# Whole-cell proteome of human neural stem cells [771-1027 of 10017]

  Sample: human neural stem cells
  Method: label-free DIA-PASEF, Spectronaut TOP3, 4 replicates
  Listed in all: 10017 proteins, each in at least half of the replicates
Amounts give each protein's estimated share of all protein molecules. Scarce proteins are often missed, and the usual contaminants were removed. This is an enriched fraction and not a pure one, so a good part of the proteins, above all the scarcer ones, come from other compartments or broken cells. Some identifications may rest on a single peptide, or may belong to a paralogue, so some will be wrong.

  SPCS3 | 290 ppm, annotated in: endoplasmic reticulum
  SRRM2 | 290 ppm, annotated in: nucleus
  DDX21 | 290 ppm, annotated in: nucleus and nucleolus
  PKN1 | 290 ppm, annotated in: cytoplasm and nucleus
  G6PD | 290 ppm, annotated in: cytoplasm and cytosol
  CHD4 | 290 ppm, annotated in: nucleus and cytoplasm
  TRIM71 | 290 ppm, annotated in: cytoplasm and p-body
  LUC7L3 | 290 ppm, annotated in: nucleus
  GLG1 | 290 ppm, annotated in: Golgi and cytoplasm
  KHDRBS1 | 290 ppm, annotated in: nucleus and cytoplasm
  POLDIP3 | 290 ppm, annotated in: nucleus and cytoplasm
  UGP2 | 290 ppm, annotated in: cytoplasm
  TTI2 | 290 ppm
  SMC4 | 280 ppm, annotated in: nucleus and cytoplasm
  FKBP5 | 280 ppm, annotated in: cytoplasm and nucleus
  NUTF2 | 280 ppm, annotated in: cytoplasm and cytosol
  EIF3L | 280 ppm, annotated in: cytoplasm
  ACTN4 | 280 ppm, annotated in: nucleus and cytoplasm
  LANCL1 | 280 ppm, annotated in: cytoplasm and cell membrane
  PGLS | 280 ppm, annotated in: cytoplasm
  DNAJC9 | 280 ppm, annotated in: nucleus and cytoplasm
  GRHPR | 280 ppm
  FBL | 280 ppm, annotated in: nucleus and nucleolus
  PTBP2 | 280 ppm, annotated in: nucleus
  VPS35 | 280 ppm, annotated in: cytoplasm and membrane
  RAE1 | 280 ppm, annotated in: cytoplasm and nucleus
  PSMD6 | 280 ppm
  STRAP | 280 ppm, annotated in: cytoplasm and nucleus
  RBBP7 | 280 ppm, annotated in: nucleus
  PRPS1 | 280 ppm
  LAMP1 | 280 ppm, annotated in: lysosome and endosome membrane
  DDX6 | 280 ppm, annotated in: cytoplasm and p-body
  RBX1 | 280 ppm, annotated in: cytoplasm and nucleus
  SLC1A5 | 280 ppm, annotated in: cell membrane and melanosome
  SMARCC1 | 280 ppm, annotated in: nucleus and cytoplasm
  HSP90AB2P | 280 ppm, annotated in: cytoplasm
  EIF4A2 | 280 ppm
  LRP2 | 280 ppm, annotated in: apical cell membrane and endosome lumen
  PSMC5 | 280 ppm, annotated in: cytoplasm and nucleus
  ECHS1 | 280 ppm, annotated in: mitochondrion
  ACADM | 280 ppm, annotated in: mitochondrion
  CHCHD3 | 280 ppm, annotated in: mitochondrion and cytoplasm
  FAU | 280 ppm, annotated in: cytoplasm and nucleus
  PABPN1 | 270 ppm, annotated in: nucleus and cytoplasm
  GNS | 270 ppm, annotated in: lysosome
  U2SURP | 270 ppm, annotated in: nucleus
  RAB18 | 270 ppm, annotated in: endoplasmic reticulum and Golgi
  ACTL6A | 270 ppm, annotated in: nucleus
  PRPF6 | 270 ppm, annotated in: nucleus and nucleoplasm
  PPIL1 | 270 ppm, annotated in: nucleus
  NXN | 270 ppm, annotated in: cytoplasm and cytosol
  CAPZA2 | 270 ppm
  DNAJC7 | 270 ppm, annotated in: cytoplasm and nucleus
  RANBP3 | 270 ppm, annotated in: cytoplasm and nucleus
  LSM6 | 270 ppm, annotated in: cytoplasm and nucleus
  SMC3 | 270 ppm, annotated in: nucleus and chromosome
  PGAM5 | 270 ppm, annotated in: mitochondrion
  PAPSS1 | 270 ppm
  AP2A1 | 270 ppm, annotated in: cell membrane and membrane
  KIF5B | 270 ppm, annotated in: cytoplasm and cytoskeleton
  TMPO | 270 ppm, annotated in: nucleus and chromosome
  ATXN2L | 270 ppm, annotated in: membrane and cytoplasm
  SNRPA | 270 ppm, annotated in: nucleus
  PSMC4 | 270 ppm, annotated in: cytoplasm and nucleus
  TMEM64 | 270 ppm, annotated in: membrane and endoplasmic reticulum
  ABCF1 | 270 ppm, annotated in: cytoplasm and nucleus
  SCCPDH | 270 ppm
  NAMPT | 270 ppm, annotated in: nucleus and cytoplasm
  UBE2C | 270 ppm
  STT3B | 270 ppm, annotated in: endoplasmic reticulum
  SLC25A11 | 260 ppm, annotated in: mitochondrion
  PPP1CB | 260 ppm, annotated in: cytoplasm and nucleus
  SLIRP | 260 ppm, annotated in: mitochondrion and nucleus
  BZW2 | 260 ppm, annotated in: cytoplasm
  UBE2K | 260 ppm, annotated in: cytoplasm
  TXN | 260 ppm, annotated in: nucleus and cytoplasm
  VBP1 | 260 ppm, annotated in: cytoplasm and nucleus
  RFC2 | 260 ppm, annotated in: nucleus
  DAZAP1 | 260 ppm, annotated in: cytoplasm and nucleus
  SPCS2 | 260 ppm, annotated in: endoplasmic reticulum
  GNAI3 | 260 ppm, annotated in: cytoplasm and cell membrane
  SNX4 | 260 ppm, annotated in: early endosome membrane
  FABP5 | 260 ppm, annotated in: cytoplasm and nucleus
  UFD1 | 260 ppm, annotated in: nucleus and cytoplasm
  EMD | 260 ppm, annotated in: nucleus
  FLOT2 | 260 ppm, annotated in: cell membrane and membrane
  PRTG | 260 ppm, annotated in: membrane
  TMEM167A | 260 ppm, annotated in: Golgi
  DLD | 260 ppm, annotated in: mitochondrion and nucleus
  QARS1 | 260 ppm, annotated in: cytoplasm and cytosol
  PMPCB | 260 ppm, annotated in: mitochondrion
  VAPA | 260 ppm, annotated in: endoplasmic reticulum and cell membrane
  FARSA | 260 ppm, annotated in: cytoplasm
  ACP1 | 260 ppm, annotated in: cytoplasm
  COX6C | 260 ppm, annotated in: mitochondrion
  PRMT5 | 260 ppm, annotated in: cytoplasm and nucleus
  SEPHS1 | 250 ppm, annotated in: cell membrane and nucleus
  TAGLN2 | 250 ppm
  HM13 | 250 ppm, annotated in: endoplasmic reticulum and membrane
  SMARCE1 | 250 ppm, annotated in: nucleus
  PSMD12 | 250 ppm
  HNRNPH3 | 250 ppm, annotated in: nucleus
  RAVER1 | 250 ppm, annotated in: nucleus and cytoplasm
  LETM1 | 250 ppm, annotated in: mitochondrion
  TBCD | 250 ppm, annotated in: cell junction and tight junction
  HIGD1A | 250 ppm, annotated in: mitochondrion
  GSTO1 | 250 ppm, annotated in: cytoplasm and cytosol
  UBE2I | 250 ppm, annotated in: nucleus and cytoplasm
  DRG1 | 250 ppm, annotated in: nucleus and cytoplasm
  LSM14A | 250 ppm, annotated in: cytoplasm and p-body
  TCEA1 | 250 ppm, annotated in: nucleus
  SRRM1 | 250 ppm, annotated in: nucleus
  PRAF2 | 250 ppm, annotated in: endosome membrane
  LIN28B | 250 ppm, annotated in: nucleus and nucleolus
  TARS1 | 250 ppm, annotated in: cytoplasm
  RHOA | 250 ppm, annotated in: cell membrane and cytoplasm
  LARP1 | 250 ppm, annotated in: cytoplasm and cytoplasmic granule
  SMS | 250 ppm
  THUMPD1 | 250 ppm
  SRP68 | 250 ppm, annotated in: cytoplasm and nucleus
  EIF3K | 250 ppm, annotated in: nucleus and cytoplasm
  RAB11B | 250 ppm, annotated in: recycling endosome membrane and cytoplasmic vesicle
  PDAP1 | 250 ppm
  AIMP1 | 250 ppm, annotated in: nucleus and cytoplasm
  RALA | 250 ppm, annotated in: cell membrane and cleavage furrow
  TPP2 | 250 ppm, annotated in: cytoplasm and nucleus
  HARS1 | 250 ppm, annotated in: cytoplasm
  GTPBP1 | 250 ppm, annotated in: cytoplasm
  HMGA1 | 250 ppm, annotated in: nucleus and chromosome
  SF3A1 | 250 ppm, annotated in: nucleus
  TRIR | 250 ppm
  FARSB | 250 ppm, annotated in: cytoplasm
  SEC24C | 250 ppm, annotated in: cytoplasmic vesicle and copii-coated vesicle membrane
  GSPT1 | 250 ppm
  MEST | 250 ppm, annotated in: endoplasmic reticulum
  RPL37A | 250 ppm, annotated in: cytoplasm
  FAM98B | 250 ppm, annotated in: nucleus and cytoplasm
  SMARCB1 | 250 ppm, annotated in: nucleus
  SCRIB | 250 ppm, annotated in: cell membrane and cell junction
  PPME1 | 250 ppm
  MTDH | 250 ppm, annotated in: endoplasmic reticulum and nucleus
  CPSF1 | 240 ppm, annotated in: nucleus and nucleoplasm
  DIABLO | 240 ppm, annotated in: mitochondrion and cytoplasm
  IPO4 | 240 ppm, annotated in: cytoplasm and nucleus
  COL1A2 | 240 ppm, annotated in: secreted and extracellular space
  PPP2R2A | 240 ppm
  DDX23 | 240 ppm, annotated in: nucleus and chromosome
  CBX5 | 240 ppm, annotated in: nucleus and chromosome
  CXADR | 240 ppm, annotated in: cell membrane and basolateral cell membrane
  SAR1A | 240 ppm, annotated in: endoplasmic reticulum and Golgi
  OGDH | 240 ppm, annotated in: mitochondrion and nucleus
  EXOSC8 | 240 ppm, annotated in: cytoplasm and nucleus
  CISD2 | 240 ppm, annotated in: endoplasmic reticulum and mitochondrion
  FKBP2 | 240 ppm, annotated in: endoplasmic reticulum
  RBMX | 240 ppm, annotated in: nucleus
  TMED9 | 240 ppm, annotated in: endoplasmic reticulum and Golgi
  TOMM20 | 240 ppm, annotated in: mitochondrion
  CTSC | 240 ppm, annotated in: lysosome
  PMPCA | 240 ppm, annotated in: mitochondrion
  PSMD14 | 240 ppm
  CDH2 | 240 ppm, annotated in: cell membrane and sarcolemma
  AP1G1 | 240 ppm, annotated in: Golgi and cytoplasmic vesicle
  TPT1 | 240 ppm, annotated in: cytoplasm
  CTTN | 240 ppm, annotated in: cytoplasm and cytoskeleton
  GGCT | 240 ppm
  RFC5 | 240 ppm, annotated in: nucleus
  JPT2 | 240 ppm, annotated in: cytoplasm and nucleus
  PSMA7 | 240 ppm, annotated in: cytoplasm and nucleus
  PYM1 | 240 ppm, annotated in: cytoplasm and nucleus
  RANBP6 | 240 ppm, annotated in: cytoplasm and nucleus
  NDUFS2 | 240 ppm, annotated in: mitochondrion
  CDK2 | 240 ppm, annotated in: cytoplasm and cytoskeleton
  VARS1 | 240 ppm
  ATP5F1D | 240 ppm, annotated in: mitochondrion
  PRPF31 | 240 ppm, annotated in: nucleus and cajal body
  IQGAP1 | 240 ppm, annotated in: cell membrane and nucleus
  UBE2V2 | 240 ppm
  PAK2 | 240 ppm, annotated in: cytoplasm and nucleus
  ETFA | 240 ppm, annotated in: mitochondrion
  SRSF11 | 230 ppm, annotated in: nucleus
  NAE1 | 230 ppm, annotated in: cell membrane
  ACAT1 | 230 ppm, annotated in: mitochondrion
  TP53BP1 | 230 ppm, annotated in: nucleus and chromosome
  SDHA | 230 ppm, annotated in: mitochondrion
  HSDL1 | 230 ppm, annotated in: mitochondrion
  MANF | 230 ppm, annotated in: secreted and endoplasmic reticulum
  CCAR1 | 230 ppm, annotated in: cytoplasm and perinuclear region
  MYBBP1A | 230 ppm, annotated in: cytoplasm and nucleus
  DEK | 230 ppm, annotated in: nucleus
  ARPC1A | 230 ppm, annotated in: cytoplasm and cytoskeleton
  RAB1A | 230 ppm, annotated in: Golgi and endoplasmic reticulum
  CYC1 | 230 ppm, annotated in: mitochondrion
  OSTC | 230 ppm, annotated in: endoplasmic reticulum and membrane
  EML4 | 230 ppm, annotated in: cytoplasm and cytoskeleton
  RPS29 | 230 ppm, annotated in: cytoplasm and cytosol
  UBA6 | 230 ppm
  FXR1 | 230 ppm, annotated in: cytoplasm and cytoplasmic ribonucleoprotein granule
  ABCE1 | 230 ppm, annotated in: cytoplasm and mitochondrion
  ARF5 | 230 ppm, annotated in: Golgi and cytoplasm
  NUP98 | 230 ppm, annotated in: nucleus and nuclear pore complex
  SNW1 | 230 ppm, annotated in: nucleus
  LPCAT1 | 230 ppm, annotated in: endoplasmic reticulum and Golgi
  NUP54 | 230 ppm, annotated in: nucleus and nuclear pore complex
  DNAJB11 | 230 ppm, annotated in: endoplasmic reticulum
  ZRANB2 | 230 ppm, annotated in: nucleus
  RRM2 | 230 ppm, annotated in: cytoplasm and nucleus
  LYPLA1 | 230 ppm, annotated in: cytoplasm and cell membrane
  KIF2A | 230 ppm, annotated in: cytoplasm and cytoskeleton
  HUWE1 | 230 ppm, annotated in: cytoplasm and nucleus
  PODXL | 230 ppm, annotated in: apical cell membrane and cell projection
  TSPAN6 | 230 ppm, annotated in: membrane
  RAB2A | 230 ppm, annotated in: endoplasmic reticulum and melanosome
  NUP205 | 230 ppm, annotated in: nucleus and nuclear pore complex
  AP3B1 | 230 ppm, annotated in: cytoplasmic vesicle and clathrin-coated vesicle membrane
  COPS2 | 230 ppm, annotated in: cytoplasm and nucleus
  MTA2 | 230 ppm, annotated in: nucleus
  NCAPD2 | 230 ppm, annotated in: nucleus and cytoplasm
  GFPT1 | 230 ppm
  GPX4 | 230 ppm, annotated in: mitochondrion and cytoplasm
  GPS1 | 230 ppm, annotated in: cytoplasm and nucleus
  STX7 | 230 ppm, annotated in: early endosome membrane
  XPO7 | 230 ppm, annotated in: cytoplasm and nucleus
  NUCB1 | 230 ppm, annotated in: Golgi and cytoplasm
  SEC13 | 230 ppm, annotated in: cytoplasmic vesicle and copii-coated vesicle membrane
  TBCA | 230 ppm, annotated in: cytoplasm and cytoskeleton
  RECQL5 | 230 ppm, annotated in: nucleus and nucleoplasm
  SCARB2 | 230 ppm, annotated in: lysosome
  CD99 | 220 ppm, annotated in: membrane
  EXOSC6 | 220 ppm, annotated in: cytoplasm and nucleus
  HDHD5 | 220 ppm
  WDR77 | 220 ppm, annotated in: nucleus and cytoplasm
  HAT1 | 220 ppm, annotated in: nucleus and mitochondrion
  PSMD4 | 220 ppm
  PPP1CC | 220 ppm, annotated in: cytoplasm and nucleus
  TLN1 | 220 ppm, annotated in: cell projection and ruffle membrane
  TOMM34 | 220 ppm, annotated in: cytoplasm and mitochondrion
  KTN1 | 220 ppm, annotated in: endoplasmic reticulum
  ARRDC3 | 220 ppm, annotated in: cytoplasm and cell membrane
  ACSL4 | 220 ppm, annotated in: mitochondrion and peroxisome
  RTF1 | 220 ppm, annotated in: nucleus and nucleoplasm
  ATP5MJ | 220 ppm, annotated in: mitochondrion
  NAV1 | 220 ppm, annotated in: cytoplasm and cytoskeleton
  UBE2V1 | 220 ppm, annotated in: nucleus
  VTA1 | 220 ppm, annotated in: cytoplasm and endosome membrane
  NUP133 | 220 ppm, annotated in: nucleus and nuclear pore complex
  IMPA1 | 220 ppm, annotated in: cytoplasm
  TUBA1C | 220 ppm, annotated in: cytoplasm and cytoskeleton
  SUGP2 | 220 ppm, annotated in: nucleus
  SNRPD3 | 220 ppm, annotated in: cytoplasm and cytosol
  GSN | 220 ppm, annotated in: cytoplasm and cytoskeleton
  DDX18 | 220 ppm, annotated in: nucleus and nucleolus
  UBE2D3 | 220 ppm, annotated in: cell membrane and endosome membrane
  GNPDA1 | 220 ppm, annotated in: cytoplasm
  USP14 | 220 ppm, annotated in: cytoplasm and cell membrane
  GPX1 | 220 ppm, annotated in: cytoplasm and mitochondrion
  P3H1 | 220 ppm, annotated in: endoplasmic reticulum and secreted
  AIMP2 | 220 ppm, annotated in: cytoplasm and cytosol